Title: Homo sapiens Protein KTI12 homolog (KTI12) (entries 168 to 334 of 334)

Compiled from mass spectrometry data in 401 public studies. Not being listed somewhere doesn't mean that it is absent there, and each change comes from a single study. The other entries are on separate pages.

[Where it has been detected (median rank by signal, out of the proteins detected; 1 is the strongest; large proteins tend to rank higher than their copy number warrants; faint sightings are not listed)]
umbilical vein endothelial cells  no. 4000 of 6500 (1 study)
iPSC-derived endothelial cells  no. 4100 of 6700 (1 study)
OE33 cells  no. 3700 of 5500 (1 study)
renal proximal tubular epithelial cells  no. 4300 of 7500 (1 study)
KBM-7 cells  no. 4300 of 7500 (1 study)
HEK293 Flp-In cells  no. 4600 of 8400 (1 study)
A549 cells  no. 4300 of 7500 (13 studies, middle half 4000 to 4800)
dermal microvascular endothelial cells  no. 4100 of 6700 (2 studies, 4000 to 4200)
MEL202 R625G-DEG cells  no. 4500 of 7900 (1 study)
MOLM-13 cells  no. 3800 of 5800 (3 studies, 2300 to 4900)
HaCaT cells (Homo sapiens with Human alphaherpesvirus 1)  no. 3800 of 5800 (1 study)
HT-1080 cells  no. 4700 of 8500 (2 studies, 4200 to 5200)
Huh7 cells (Homo sapiens with SARS coronavirus)  no. 4100 of 6500 (1 study)
bronchial epithelial cells (Homo sapiens with Severe acute respiratory syndrome coronavirus 2)  no. 3700 of 5400 (1 study)
urothelial cells  no. 4400 of 7500 (1 study)
Panc 10.05 cells  no. 3800 of 5500 (1 study)
renal proximal tubular epithelial cells (Homo sapiens with BK polyomavirus)  no. 4400 of 7500 (1 study)
Mono-Mac-6 cells  no. 4000 of 6000 (1 study)
SD-1 cells  no. 3900 of 5700 (1 study)
NCI-H929 cells  no. 4700 of 8500 (1 study)
JeKo-1 cells  no. 3800 of 5500 (1 study)
LPS141 cells  no. 4200 of 6600 (1 study)
OCI-AML5 cells  no. 3900 of 5900 (1 study)
RCC4 cells  no. 4100 of 6300 (1 study)
OV231 cells  no. 4400 of 7200 (1 study)
Caco-2 cells  no. 3900 of 5800 (2 studies, 2900 to 4900)
KCNR cells  no. 4800 of 8700 (1 study)
MelJuSo cells  no. 4200 of 6700 (1 study)
PC-3 cells  no. 4500 of 7500 (5 studies, 3200 to 4700)
MCF10A cells  no. 4400 of 7400 (3 studies, 3400 to 5400)
WM239A cells  no. 4400 of 7100 (1 study)
BJ-5ta cells  no. 4200 of 6400 (1 study)
22Rv1 cells  no. 4200 of 6700 (3 studies, 3100 to 4600)
MIA PaCa-2 cells  no. 4300 of 6800 (5 studies, 3200 to 4500)
MCF-7 cells  no. 4600 of 7600 (10 studies, middle half 3700 to 5100)
OVCAR-3 cells  no. 4900 of 8700 (2 studies, 4700 to 5100)
monocyte-derived macrophages  no. 4000 of 5900 (3 studies, 2000 to 4500)
MM6 cells  no. 4000 of 5900 (1 study)
MRC-5 cells (Homo sapiens with Simian adenovirus Y25 with Severe acute respiratory syndrome coronavirus 2)  no. 4000 of 5900 (1 study)
SW1990 cells  no. 4400 of 7000 (1 study)
iPSC-derived cardiomyocytes  no. 4900 of 8600 (2 studies, 3300 to 6600)
mobilized peripheral blood CD34+ cells  no. 4800 of 8300 (1 study)
TEX cells  no. 4400 of 6800 (1 study)
A549-hACE2 cells (Homo sapiens with Severe acute respiratory syndrome coronavirus 2)  no. 4400 of 6700 (1 study)
GSC456 glioblastoma stem cells  no. 4500 of 7000 (1 study)
iPSC-derived retinal pigment epithelium  no. 4600 of 7600 (1 study)
microglia  no. 4500 of 7200 (1 study)
A549-hACE2 cells  no. 4400 of 6700 (1 study)
Mast97 cells  no. 5000 of 8700 (1 study)
EBC-1 cells  no. 4500 of 7100 (1 study)
colon cancer cells  no. 4200 of 6100 (1 study)
iPSC-derived neurons  no. 4900 of 8200 (2 studies, 4700 to 5100)
midbrain organoids  no. 4300 of 6300 (1 study)
Huh7 cells (Homo sapiens with Severe acute respiratory syndrome coronavirus 2)  no. 4700 of 7600 (1 study)
A-498 cells  no. 4700 of 7400 (1 study)
H441 cells  no. 4700 of 7600 (1 study)
lentoid bodies  no. 5100 of 8700 (1 study)
KM12SM cells  no. 4500 of 6700 (1 study)
293T cells  no. 4700 of 7600 (1 study)
SH-SY5Y cells  no. 4900 of 8000 (10 studies, middle half 4400 to 5200)
osteosarcoma cells  no. 4600 of 7100 (1 study)
293T cells (Homo sapiens with Severe acute respiratory syndrome coronavirus 2)  no. 4800 of 7600 (1 study)
endothelial colony forming cells  no. 5000 of 8300 (1 study)
peripheral blood mononuclear cells  no. 4500 of 6600 (1 study)
foreskin fibroblasts  no. 4700 of 7200 (1 study)
enteroids  no. 4400 of 6300 (1 study)
lung  no. 5200 of 8800 (1 study)
NB1 cells  no. 5100 of 8300 (2 studies, 4500 to 5600)
induced pluripotent stem cells  no. 4900 of 7900 (8 studies, middle half 4300 to 5200)
HT-29 cells  no. 5100 of 8300 (4 studies, 1500 to 6400)
mesangial cells  no. 4600 of 6800 (1 study)
PANC-1 cells  no. 4900 of 7800 (3 studies, 3500 to 5100)
iPSC-derived macrophages  no. 4700 of 7200 (2 studies, 3100 to 6400)
bone marrow mesenchymal stem cells  no. 4700 of 7100 (1 study)
pancreatic neuroendocrine neoplasm  no. 4700 of 7000 (1 study)
giant cell tumor of bone cells  no. 4700 of 7000 (1 study)
T47D cells  no. 4700 of 6900 (1 study)
IMR-90 cells  no. 4900 of 7500 (1 study)
T-REx-293 cells  no. 5400 of 8900 (1 study)
JJN-3 cells  no. 5200 of 8400 (1 study)
BT-20 cells  no. 5200 of 8100 (1 study)
Merkel cell carcinoma xenograft tumor (Homo sapiens with Mus musculus)  no. 6000 of 11000 (1 study)
OCI-Ly1 cells  no. 5200 of 7900 (1 study)
HUVEC  no. 5400 of 8500 (3 studies, 3700 to 5800)
kidney tubular epithelial cells  no. 5600 of 9200 (1 study)
VCaP cells  no. 4900 of 7100 (1 study)
Calu-3 cells (Homo sapiens with Severe acute respiratory syndrome coronavirus 2)  no. 5100 of 7400 (2 studies)
aortic endothelial cells  no. 5500 of 8600 (1 study)
brain endothelial cells  no. 5500 of 8500 (1 study)
medulloblastoma  no. 5500 of 8200 (1 study)
induced neurons  no. 5600 of 8700 (2 studies, 4600 to 6700)
medulloblastoma tumor  no. 5500 of 8300 (1 study)
kidney endothelial cells  no. 5600 of 8500 (1 study)
lung endothelial cells  no. 5600 of 8500 (1 study)
colorectal tumor  no. 6100 of 10000 (1 study)
D283 Med cells  no. 6000 of 9600 (1 study)
iPSC-derived dopaminergic neurons  no. 5800 of 8800 (1 study)
cardiac endothelial cells  no. 5800 of 8400 (1 study)
MAST109 cells  no. 6000 of 8700 (1 study)
head and neck squamous cell carcinoma tumor  no. 6200 of 9200 (1 study)

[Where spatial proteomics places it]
cytosol  U2OS cells, SGBS adipocytes
endoplasmic reticulum  iNeurons

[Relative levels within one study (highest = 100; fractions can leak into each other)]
haematopoietic and lymphoid cancer cell lines 100, autonomic ganglia cancer cell lines 80, urinary tract cancer cells 74, skin cancer cell lines 61, down to biliary tract cancer cell lines 22
RKO cells 100, induced pluripotent stem cells 68, HT-29 cells 55
U-937 cells 100, ML-2 cells 74, UT-7 cells 69, THP-1 cells 67, down to Kasumi-1 cells 26
A375 cells 100, RPMI-7951 cells 88, G-361 cells 76, SK-MEL-3 cells 67, down to SK-MEL-1 cells 48
KYSE-270 cells 100, COR-L24 cells 85, TT cells 27, SU.86.86 cells 27
HuH-1 cells 100, HuH-6 cells 95, PH5CH hepatocytes 80, HLF cells 80, down to SNU-387 cells 30
K562 cells 100, SK-MEL-147 cells 91, BLM cells 74, Jurkat cells 71, down to MCF7 cells 33
PH5CM-LTb1 cells 100, PH5CH-LTm cells 91, HuH-1 cells 78, Huh-6 cells 74, down to SNU-387 cells 23

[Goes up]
primary B cells isolated from human peripheral blood and cultured; EBV infection (2 days) vs uninfected: 1.5-fold (n=3)
primary B cells isolated from human peripheral blood and cultured; EBV infection (4 days) vs uninfected: 1.7-fold (n=3)
primary B cells isolated from human peripheral blood and cultured; EBV infection (7 days) vs uninfected: 1.6-fold (n=3)
primary B cells isolated from human peripheral blood and cultured; EBV infection (14 days) vs uninfected: 1.7-fold (n=3)
primary B cells isolated from human peripheral blood and cultured; EBV infection (28 days) vs uninfected: 1.6-fold (n=3)
human Calu-3 cells; SARS-CoV-2 infection (24 h) vs mock: 1.6-fold (n=3)
human HEK293T cells; ATP5PD knockout vs wild type: 1.5-fold (n=3)
human HT-29 colorectal adenocarcinoma cells; 50 µM mitragynine (24 h) vs DMSO vehicle: 2.1-fold (n=5)
human Huh7 hepatoma cells; MERS-CoV infection (24 h) vs mock: 1.3-fold (n=3)
human iPSC-derived endothelial cells vs human induced pluripotent stem cells; iPSC-derived endothelial cells (day 21) vs undifferentiated iPSCs: 2.7-fold (n=3)
human induced pluripotent stem cells differentiated into keratinocytes in culture; passage 0 vs day 17 of differentiation: 1.6-fold (n=5)
IL-2 expanded human MAIT cells isolated from blood and cultured; stimulation (anti-CD3/CD28, IL-12, IL-18, 18 h) vs IL-2 only: 1.7-fold (n=4)
human SK-N-BE2 neuroblastoma cells; VZV infection (48 h) vs uninfected: 1.7-fold (n=12)
human SW620 colorectal adenocarcinoma cells vs human SW480 colorectal adenocarcinoma cells; SW620 vs SW480 cells: 1.3-fold (n=3)

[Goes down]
human HEK293T cells; chronic heat stress 39 °C for 4 days vs 37 °C, wild type: 2.1-fold (n=3)
human HEK293T cells; chronic heat stress 39 °C for 4 days vs 37 °C, Hsp90α knockout: 1.7-fold (n=3)
human HEK293T cells; chronic heat stress 39 °C for 4 days vs 37 °C, Hsp90β knockout: 1.5-fold (n=3)
human HEK293T cells; cPDS vs untreated: 1.7-fold (n=5)
human induced pluripotent stem cells 201B7 vs human dermal fibroblasts HDF1388 in culture; iPSC 201B7 vs parental dermal fibroblasts: 1.6-fold (n=3)
human NGN3-inducible iPSC-derived neurons (NGN3m line) differentiated in culture; day 5 vs day 3 of doxycycline-induced NGN3 differentiation: 1.6-fold (n=3)
human Ff-I01 iPSCs differentiated into hepatocyte-like cells in 2D culture; day 7 of differentiation vs day 0 iPSCs: 1.6-fold (n=3)
human Ff-I01 iPSCs differentiated into hepatocyte-like cells in 2D culture; day 9 of differentiation vs day 0 iPSCs: 1.5-fold (n=3)
human Ff-I01 iPSCs differentiated into hepatocyte-like cells in 2D culture; day 11 of differentiation vs day 0 iPSCs: 1.6-fold (n=3)
human Ff-I01 iPSCs differentiated into hepatocyte-like cells in 2D culture; day 13 of differentiation vs day 0 iPSCs: 1.7-fold (n=3)
human Ff-I01 iPSCs differentiated into hepatocyte-like cells in 2D culture; day 17 of differentiation vs day 0 iPSCs: 2-fold (n=2)
human jejunal enteroids derived from adult stem cells; apical-out suspension culture vs Matrigel culture, both in differentiation medium for 6 days: 6.4-fold (n=4)
human K029A melanoma cells; pitavastatin (24 h) vs DMSO, in BRAF-inhibitor resistant cells: 1.3-fold (n=3)
human MDA-MB-231 breast cancer cells; palbociclib (7 days) vs DMSO, in serum-containing medium: 1.6-fold (n=2)
human MDA-MB-231 breast cancer cells; palbociclib (7 days) vs DMSO, serum-free medium for the last 24 h: 1.4-fold (n=3)
human ReNcell neural stem cells differentiated into neurons; day 3 vs day 0 of neuronal induction, 2D culture: 1.5-fold (n=2)
human ReNcell neural stem cells differentiated into neurons; day 8 vs day 0 of neuronal induction, 2D culture: 1.5-fold (n=2)
human RPE1 cells arrested in G1 with palbociclib; palbociclib 6 days vs 2 days: 1.5-fold (n=3)
human SH-SY5Y neuroblastoma cells; retinoic acid in 10% FBS for 6 days vs undifferentiated: 2.2-fold (n=3)
human SH-SY5Y neuroblastoma cells; retinoic acid then retinoic acid plus TPA in 10% FBS for 6 days vs undifferentiated: 2.5-fold (n=3)
human SH-SY5Y neuroblastoma cells; retinoic acid in 3% FBS for 6 days vs undifferentiated: 3.2-fold (n=3)
human SH-SY5Y neuroblastoma cells; retinoic acid then retinoic acid plus TPA in 3% FBS for 6 days vs undifferentiated: 2-fold (n=3)
human SW1222 colorectal cancer cells; hypoxia vs normoxia, both at pH 7.4: 1.7-fold (n=3)
PMA-differentiated human THP-1 macrophages vs human THP-1 cells; PMA-differentiated M0 macrophages vs undifferentiated THP-1 monocytes: 2.4-fold (n=3)
human naive pluripotent stem cells differentiated in 2D culture toward trophectoderm; 2% DMSO vs N2B27 medium without DMSO: 1.5-fold
human U1 promonocytic cells latently infected with HIV-1; prostratin vs untreated: 1.3-fold (n=3)

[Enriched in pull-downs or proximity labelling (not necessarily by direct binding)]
GFP-Trap pull-downs from human HEK-293 T-REx Flp-In cells; GFP-METTL9 pull-down vs GFP alone: quantified only in GFP-METTL9 (n=3)
streptavidin pull-downs of APEX-biotinylated proteins from tetracycline-induced human U2OS cells under sodium arsenate stress; G3BP1-APEX vs NES-APEX pull-down, both with DMSO and arsenate stress: 3.2-fold (n=3)
streptavidin pull-downs from human U87MG glioma cells; surface-biotinylated capture vs control capture, hypoxia: quantified only in Surface hypoxia (n=3)
streptavidin pull-downs from human U87MG glioma cells; endocytosed biotinylated capture vs control capture, hypoxia: quantified only in Endocytosed hypoxia (n=3)

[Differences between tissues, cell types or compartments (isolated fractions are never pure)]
Homo sapiens CD4+ T cells; nucleus vs cytosol, resting cells: 2.2-fold lower (n=3)
Homo sapiens CD4+ T cells; membrane/organelle fraction vs cytosol, resting cells: 2.7-fold lower (n=3)
Homo sapiens; foreskin fibroblasts vs HS980 embryonic stem cells: 1.4-fold higher (n=3)
Homo sapiens; HUVECs vs iPSCs: 3.4-fold higher (n=3)
Homo sapiens; hiPS cells vs HEK293 cells, both carrying inducible KRAB-dCas9: 3.4-fold lower (n=3)
Homo sapiens; RKO cells vs iPSCs: 1.5-fold higher (n=3)
Homo sapiens skeletal muscle; type II vs type I fibers, before training: 3.4-fold lower (n=12)
Homo sapiens skeletal muscle; type II vs type I fibers, before training: 4-fold lower (n=12)

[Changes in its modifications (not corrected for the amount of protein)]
S184 phosphorylation (Q96EK9): human BL-2 Burkitt lymphoma cells; 30 min anti-IgM stimulation vs unstimulated, both with DMSO solvent: 1.5-fold higher (n=2)
S184 phosphorylation (Q96EK9): human PANC-1 pancreatic carcinoma cells; vvDD-IL2 vaccinia virus infection vs mock: 3.4-fold higher (n=4)
S184 phosphorylation (Q96EK9): human retinal pigment epithelial cells; USP7 inhibitor (2 h) vs untreated: 1.6-fold higher (n=3)
S184 phosphorylation (Q96EK9): human retinal pigment epithelial cells; USP7 inhibitor (4 h) vs untreated: 1.9-fold higher (n=2)
S184 phosphorylation (Q96EK9): human retinal pigment epithelial cells; okadaic acid vs untreated: 1.9-fold higher (n=3)